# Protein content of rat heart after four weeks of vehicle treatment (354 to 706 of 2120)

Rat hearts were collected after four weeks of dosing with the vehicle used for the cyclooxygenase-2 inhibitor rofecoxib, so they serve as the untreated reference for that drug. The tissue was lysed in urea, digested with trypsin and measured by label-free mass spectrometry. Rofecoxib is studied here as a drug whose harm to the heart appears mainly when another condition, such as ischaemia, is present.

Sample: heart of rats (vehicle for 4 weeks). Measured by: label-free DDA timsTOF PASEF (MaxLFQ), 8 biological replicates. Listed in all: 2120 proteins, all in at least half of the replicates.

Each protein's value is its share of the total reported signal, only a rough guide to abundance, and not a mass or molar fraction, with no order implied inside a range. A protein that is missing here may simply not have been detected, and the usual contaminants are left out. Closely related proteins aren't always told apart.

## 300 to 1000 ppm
Acot13 (Acyl-CoA thioesterase 13); Adrm1 (Proteasomal ubiquitin receptor ADRM1); Ahcy (Adenosylhomocysteinase); Aifm1 (Apoptosis-inducing factor 1, mitochondrial); Anxa11 (Annexin); Apobec2 (Apolipoprotein B editing complex 2 (Predicted), isoform CRA_a); Apool; Atp5f1d (ATP synthase F(1) complex subunit delta, mitochondrial); Bckdhb (2-oxoisovalerate dehydrogenase subunit beta, mitochondrial); C3 (Complement C3); C3 (Complement C3); Calr (Calreticulin); Capzb (F-actin-capping protein subunit beta); Ccdc141 (Coiled-coil domain-containing protein 141); Cdc5l (Cell division cycle 5-like protein); Cltc (Clathrin heavy chain 1); Col15a1 (Collagen type XV alpha 1 chain); Col1a1 (Collagen alpha-1(I) chain); Col6a2 (Collagen type VI alpha 2 chain); Cops7a (COP9 signalosome subunit 7A); Ctnna1 (Catenin (Cadherin associated protein), alpha 1); Ctnnb1 (Catenin (Cadherin associated protein), beta 1, isoform CRA_a); Ctsd (Cathepsin D).
Ddah1 (N(G),N(G)-dimethylarginine dimethylaminohydrolase 1); Decr1 (2,4-dienoyl-CoA reductase [(3E)-enoyl-CoA-producing], mitochondrial); Dhx15 (RNA helicase); Dlst (Dihydrolipoyllysine-residue succinyltransferase component of 2-oxoglutarate dehydrogenase complex, mitochondrial); Dpysl3 (Dihydropyrimidinase-related protein 3); Dsg2 (Desmoglein 2); Dstn (Destrin); Dtna (Dystrobrevin); Eci1 (Enoyl-CoA delta isomerase 1, mitochondrial); Eef1b2 (Elongation factor 1-beta); Eef1g (Elongation factor 1-gamma); Eno3 (Beta-enolase); Eppk1 (Epiplakin 1); Fetub (Fetuin-B); Fhl1 (Four and a half LIM domains protein 1); Gfm1 (Elongation factor G, mitochondrial); Gja1 (Gap junction alpha-1 protein); Glud1 (Glutamate dehydrogenase 1, mitochondrial); Hagh (Hydroxyacylglutathione hydrolase, mitochondrial); Hbb-b1 (Globin a4); Hk2 (Hexokinase-2); Hmgb1 (High mobility group protein B1); Hnrnpm (Heterogeneous nuclear ribonucleoprotein M).
Hsd17b4 (Peroxisomal multifunctional enzyme type 2); Hspa4 (Heat shock 70 kDa protein 4); Hspb8 (Heat shock protein beta-8); Iars2 (isoleucine--tRNA ligase); Lamb2 (Laminin subunit beta-2); Lmo7 (LIM domain 7); LOC103692210 (40S ribosomal protein S12); Lpl (Lipoprotein lipase); Mccc1 (Methylcrotonoyl-CoA carboxylase subunit alpha, mitochondrial); Msn (Moesin); Myh11 (Myosin-11); Myh9 (Myosin-9); Myl4 (Myosin light chain 4); Nsfl1c (NSFL1 cofactor p47); Opa1 (Dynamin-like GTPase OPA1, mitochondrial); P02262 (Histone H2A type 1); P4hb (Protein disulfide-isomerase); Pacsin2 (Protein kinase C and casein kinase substrate in neurons 2 protein); Pdlim1 (PDZ and LIM domain protein 1); Pecr (Peroxisomal trans-2-enoyl-CoA reductase); Phb1 (Prohibitin 1); Ppp1r12b (Protein phosphatase 1 regulatory subunit); Prkaca (cAMP-dependent protein kinase).
Psmd2 (26S proteasome non-ATPase regulatory subunit 2); Psme1 (Proteasome (Prosome, macropain) activator subunit 1); Rab10 (RAB10, member RAS oncogene family); Rplp0 (Large ribosomal subunit protein uL10); Rplp2 (Large ribosomal subunit protein P2); Rps18 (Small ribosomal subunit protein uS13); Scp2 (Sterol carrier protein 2); Serbp1 (SERPINE1 mRNA-binding protein 1); Serpinb6a (Serine (Or cysteine) peptidase inhibitor, clade B, member 6a); Slc25a12 (Electrogenic aspartate/glutamate antiporter SLC25A12, mitochondrial); Sorbs2 (Sorbin and SH3 domain-containing protein 2); Stip1 (Stress-induced-phosphoprotein 1); Syne1 (Spectrin repeat containing, nuclear envelope 1); Synj2bp (Synaptojanin-2-binding protein); Timm44 (Mitochondrial import inner membrane translocase subunit TIM44); Tmem65 (Transmembrane protein 65); Tomm22 (Mitochondrial import receptor subunit TOM22 homolog); Tppp3 (Tubulin polymerization-promoting protein family member 3); Tpt1 (Translationally-controlled tumor protein); Trap1 (Heat shock protein 75 kDa, mitochondrial); Tst (Thiosulfate sulfurtransferase); Tubb4a (Tubulin beta chain); Ywhab (14-3-3 protein beta/alpha).

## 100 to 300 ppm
A1i3 (Alpha-1-inhibitor 3); A1m (Alpha-1-macroglobulin); AABR07054368.1 (Tr-type G domain-containing protein); AABR07060872.1 (Ig kappa chain V region); Acad8 (Acyl-CoA dehydrogenase family, member 8); Actn4 (Alpha-actinin-4); Actr3 (Actin-related protein 3); Adh5 (Alcohol dehydrogenase class-3); Adipoq (Adiponectin, C1Q and collagen domain-containing); Adk (Adenosine kinase); Adsl (Adenylosuccinate lyase); Afg3l2 (AFG3-like matrix AAA peptidase subunit 2); Akap2 (A-kinase anchor protein 2); Akr1a1 (Aldo-keto reductase family 1 member A1).
Akr7a2 (Aflatoxin B1 aldehyde reductase member 2); Alad (Delta-aminolevulinic acid dehydratase); Aldh1a1 (Aldehyde dehydrogenase 1A1); Aldh2 (Acyl-CoA dehydrogenase family, member 10); Aldh7a1 (Alpha-aminoadipic semialdehyde dehydrogenase); Aldh9a1 (4-trimethylaminobutyraldehyde dehydrogenase); Ank2 (Ankyrin 2); Anxa3 (Annexin A3); Anxa5 (Annexin A5); Apoa1 (Apolipoprotein A-I); Arf1 (ADP-ribosylation factor 1); Arhgdib (Rho GDP dissociation inhibitor beta); Arhgef2 (Rho guanine nucleotide exchange factor 2); Arl8a (ADP-ribosylation factor-like GTPase 8A).
Atad1 (Outer mitochondrial transmembrane helix translocase); Atox1 (Copper transport protein ATOX1); Atp5f1e (ATP synthase F(1) complex subunit epsilon, mitochondrial); Auh (Methylglutaconyl-CoA hydratase, mitochondrial); Bcam (Basal cell adhesion molecule); Bcl2l13 (Bcl2-like 13); Bdh1 (D-beta-hydroxybutyrate dehydrogenase, mitochondrial); Blvrb (Biliverdin reductase B); Bola3 (BolA family member 3); Bphl (Biphenyl hydrolase-like); Bsg (Basigin); Btf3 (Transcription factor BTF3); Calu (Calumenin); Cand1 (Cullin-associated NEDD8-dissociated protein 1).
Capn2 (Calpain-2 catalytic subunit); Cat (Catalase); Cavin3 (Caveolae-associated protein 3); Cavin4 (Caveolae-associated protein 4); Cbr4 (3-oxoacyl-[acyl-carrier-protein] reductase); Cbx3 (Chromobox 3); Cct2 (T-complex protein 1 subunit beta); Cct3 (T-complex protein 1 subunit gamma); Cct4 (T-complex protein 1 subunit delta); Cct5 (T-complex protein 1 subunit epsilon); Cct6a (Chaperonin-containing TCP1 subunit 6A); Cdh2 (Cadherin-2); Celf2 (CUGBP Elav-like family member 2); Cep192 (Centrosomal protein 192).
Chordc1 (Cysteine and histidine-rich domain-containing protein 1); Clpp (ATP-dependent Clp protease proteolytic subunit); Cmya5 (Cardiomyopathy-associated 5); Col4a1 (Collagen type IV alpha 1 chain); Coq6 (Ubiquinone biosynthesis monooxygenase COQ6, mitochondrial); Coq8a (Atypical kinase COQ8A, mitochondrial); Crip1 (Cysteine-rich protein 1); Csrp1 (Cysteine and glycine-rich protein 1); Cyb5a (Cytochrome b5); Cyb5r3 (NADH-cytochrome b5 reductase 3); D2hgdh (D-2-hydroxyglutarate dehydrogenase, mitochondrial); Dag1 (Dystroglycan 1); Dars1 (Aspartate--tRNA ligase, cytoplasmic); Dbt (Dihydrolipoamide acetyltransferase component of pyruvate dehydrogenase complex).
Dcn (Decorin); Dctn2 (Dynactin subunit 2); Dcxr (L-xylulose reductase); Ddt (D-dopachrome decarboxylase); Dnm1l (Dynamin-1-like protein); Dpysl2 (Dihydropyrimidinase-related protein 2); Eef1d (Elongation factor 1-delta); Eif2s3 (Eukaryotic translation initiation factor 2 subunit 3, X-linked); Eif4a1 (RNA helicase); Eif4a2 (Eukaryotic initiation factor 4A-II); Eif4e (Eukaryotic translation initiation factor 4E); Eif4h (Eukaryotic translation initiation factor 4H); Fabp5 (Fatty acid-binding protein 5); Fdps (RCG62519, isoform CRA_b).
Fermt2 (FERM domain-containing kindlin 2); Fis1 (Mitochondrial fission 1 protein); Fkbp3 (peptidylprolyl isomerase); Flna (Filamin A); Gart (Trifunctional purine biosynthetic protein adenosine-3); Gbe1 (1,4-alpha-glucan branching enzyme); Gc (Vitamin D-binding protein); Gcdh (Glutaryl-CoA dehydrogenase); Gda (Guanine deaminase); Gdi2 (Rab GDP dissociation inhibitor beta); Gnb3 (Guanine nucleotide-binding protein G(I)/G(S)/G(T) subunit beta-3); Gpd1l (Glycerol-3-phosphate dehydrogenase); Gpsm1 (G-protein-signaling modulator 1); Gsn (Gelsolin).
Gyg1 (Glycogenin-1); Gys1 (Glycogen [starch] synthase, muscle); H1-4 (Histone H1.4); Hibch (3-hydroxyisobutyryl-CoA hydrolase); Hint1 (Adenosine 5'-monophosphoramidase HINT1); Hnrnph2 (Heterogeneous nuclear ribonucleoprotein H2); Hnrnpk (Heterogeneous nuclear ribonucleoprotein K); Hnrnpl (Heterogeneous nuclear ribonucleoprotein L); Hprt1 (Hypoxanthine-guanine phosphoribosyltransferase); Hsd17b8 ((3R)-3-hydroxyacyl-CoA dehydrogenase); Hsp90b1 (Endoplasmin); Idh1 (Isocitrate dehydrogenase [NADP] cytoplasmic); Ilk (Integrin-linked protein kinase); Itgb1 (Integrin beta).
Jph2 (Junctophilin-2); Kif5b (Kinesin-1 heavy chain); Klhl41 (Kelch-like protein 41); Lama4 (Laminin subunit alpha 4); Lama5 (Laminin subunit alpha 5); Lap3 (Cytosol aminopeptidase); Lmcd1 (LIM and cysteine-rich domains 1); LOC679899 (40S ribosomal protein S20); Lonp1 (Lon protease homolog, mitochondrial); Lrba (LPS-responsive beige-like anchor (Predicted)); Lypla1 (Acyl-protein thioesterase 1); Macroh2a1 (Core histone macro-H2A.1); Map2k1 (Dual specificity mitogen-activated protein kinase kinase 1); Mapre2 (Microtubule-associated protein RP/EB family member 2).
Mapt (Microtubule-associated protein); Mccc2 (Methylcrotonoyl-CoA carboxylase beta chain, mitochondrial); Mecr (Enoyl-[acyl-carrier-protein] reductase, mitochondrial); Mmut (Methylmalonyl-CoA mutase, mitochondrial); Mpst (3-mercaptopyruvate sulfurtransferase); Mrpl47 (Mitochondrial ribosomal protein L47); Mt-atp8 (ATP synthase F(0) complex subunit 8); Myh14 (Myosin heavy chain 14); Myl6 (Myosin light polypeptide 6); Mylk3 (Myosin light chain kinase 3); Myo1b (Unconventional myosin-Ib); Nampt (Nicotinamide phosphoribosyltransferase); Nap1l4 (Nucleosome assembly protein 1-like 4); Ndufa2 (NADH dehydrogenase [ubiquinone] 1 alpha subcomplex subunit 2).
Ndufb11 (NADH dehydrogenase [ubiquinone] 1 beta subcomplex subunit 11, mitochondrial); Nexn (Nexilin); Nfu1 (NFU1 iron-sulfur cluster scaffold homolog, mitochondrial); Npepps (Aminopeptidase); Npm1 (Nucleophosmin); Otub1 (Ubiquitin thioesterase OTUB1); Oxnad1 (Oxidoreductase NAD-binding domain containing 1 (Predicted), isoform CRA_a); P0C169 (Histone H2A type 1-C); Pbxip1 (Pre-B-cell leukemia transcription factor-interacting protein 1); Pdk1 ([Pyruvate dehydrogenase (acetyl-transferring)] kinase isozyme 1, mitochondrial); Pdlim3 (PDZ and LIM domain protein 3); Pdlim5 (PDZ and LIM domain protein 5); Pdp1 ([Pyruvate dehydrogenase [acetyl-transferring]]-phosphatase 1, mitochondrial); Perm1 (PPARGC1 and ESRR-induced regulator, muscle 1).
Pfn1 (Profilin); Pgm5 (Phosphoglucomutase-like protein 5); Pmm2 (Phosphomannomutase); Pmpcb (Mitochondrial-processing peptidase subunit beta); Pnpo (Pyridoxine-5'-phosphate oxidase); Popdc1 (Popeye domain-containing protein 1); Por (NADPH--cytochrome P450 reductase); Ppa1 (inorganic diphosphatase); Ppp1r3a (Protein phosphatase 1, regulatory subunit 3A); Ppp2r5a (Serine/threonine-protein phosphatase 2A 56 kDa regulatory subunit); Prkaa2 (5'-AMP-activated protein kinase catalytic subunit alpha-2); Prkar2a (cAMP-dependent protein kinase type II-alpha regulatory subunit); Psma5 (Proteasome subunit alpha type); Psma6 (Proteasome subunit alpha type-6).
Psmb1 (Proteasome subunit beta type-1); Psmb2 (Proteasome subunit beta type-2); Psmb7 (Proteasome subunit beta type-7); Psmc3 (26S proteasome regulatory subunit 6A); Psmc4 (26S proteasome regulatory subunit 6B); Psmc5 (26S proteasome regulatory subunit 8); Ptgr1 (Prostaglandin reductase 1); Ptms (Parathymosin); Ptpn11 (Tyrosine-protein phosphatase non-receptor type 11); Pura (WAS/WASL-interacting protein family member 3-like); Purb (Transcriptional activator protein Pur-beta); Qdpr (Dihydropteridine reductase); Rab11b (Ras-related protein Rab-11B); Rab14 (Ras-related protein Rab-14).
Rab1b (Ras-related protein Rab-1B); Rab7a (Ras-related protein Rab-7a); Rac1 (Ras-related C3 botulinum toxin substrate 1); Reep5 (Receptor expression-enhancing protein 5); Rhoa (Transforming protein RhoA); Rnh1 (Ribonuclease inhibitor); Rnpep (Aminopeptidase B); Romo1 (Reactive oxygen species modulator 1); Rpl10a (Large ribosomal subunit protein uL1); Rpl15 (Large ribosomal subunit protein eL15); Rpl18 (Large ribosomal subunit protein eL18); Rpl3 (60S ribosomal protein L3); Rpl5 (Large ribosomal subunit protein uL18); Rpl6 (60S ribosomal protein L6).
Rpl7a (Large ribosomal subunit protein eL8); Rpn1 (Dolichyl-diphosphooligosaccharide--protein glycosyltransferase subunit 1); Rps15a (Small ribosomal subunit protein uS8); Rps16 (Small ribosomal subunit protein uS9); Rps21 (Small ribosomal subunit protein eS21); Rps3a (Small ribosomal subunit protein eS1); Rps9 (Small ribosomal subunit protein uS4); RT1-A1 (RT1 class I, CE11); Rtcb (RNA-splicing ligase RtcB homolog); Rtn2 (Reticulon-2); Rtn4ip1 (Reticulon 4-interacting protein 1); S100a10 (Protein S100-A10); Sec13 (Protein SEC13 homolog); Sec23a (Protein transport protein SEC23).
Septin2 (Septin-2); Septin7 (Septin); Serpina1 (Alpha-1-antiproteinase); Serpinc1 (Antithrombin-III); Sfpq (Splicing factor proline and glutamine-rich); Sh3kbp1 (SH3 domain-containing kinase-binding protein 1); Shmt2 (Serine hydroxymethyltransferase); Slc16a1 (Monocarboxylate transporter 1); Slc25a13 (Electrogenic aspartate/glutamate antiporter SLC25A13, mitochondrial); Slc2a4 (Solute carrier family 2, facilitated glucose transporter member 4); Slc8a1 (Sodium/calcium exchanger 1); Slc9a3r2 (Na(+)/H(+) exchange regulatory cofactor NHE-RF); Slirp (SRA stem-loop-interacting RNA-binding protein); Slmap (Sarcolemmal membrane-associated protein).
Smarca5 (SWI/SNF-related, matrix-associated, actin-dependent regulator of chromatin, subfamily a, member 5); Sntb1 (Syntrophin, beta 1); Snx5 (Sorting nexin-5); Sorbs2 (Sorbin and SH3 domain-containing protein 2); Spta1 (Spectrin, alpha, erythrocytic 1); Srsf2 (Serine/arginine-rich splicing factor 2); Stxbp1 (Syntaxin-binding protein 1); Synpo2 (Synaptopodin-2); Synpo2l (Synaptopodin 2-like); Sypl1 (Synaptophysin-like 1); Taco1 (Translational activator of cytochrome c oxidase 1); Tagln (Transgelin); Tas1r2 (Delta-1-pyrroline-5-carboxylate dehydrogenase, mitochondrial); Tbca (Tubulin-specific chaperone A).
Tbcd (Tubulin-specific chaperone D); Tcp1 (T-complex protein 1 subunit alpha); Tgm2 (Protein-glutamine gamma-glutamyltransferase 2); Timm50 (Mitochondrial import inner membrane translocase subunit TIM50); Tiprl (TIP41-like protein); Tln1 (Talin 1); Tln2 (Talin 2); Trdn (Triadin); Trim55 (Tripartite motif-containing protein 55); Twf2 (Protein tyrosine kinase 9-like (A6-related protein) (Predicted), isoform CRA_b); Txlnb (Taxilin beta); Txnl1 (Thioredoxin-like protein 1); Ube2l3 (Ube2l3 protein); Uqcc1 (Ubiquinol-cytochrome c reductase complex assembly factor 1).
Vamp3 (Vesicle-associated membrane protein 3); Vapb (Vesicle-associated membrane protein-associated protein B); Vdac3 (Non-selective voltage-gated ion channel VDAC3); Vps35 (Vacuolar protein sorting-associated protein 35); Vtn (Aa1018); Wars1 (Tryptophan--tRNA ligase, cytoplasmic); Wnk2 (non-specific serine/threonine protein kinase); Xirp1 (Xin actin-binding repeat-containing 1); Ywhaq (14-3-3 protein theta).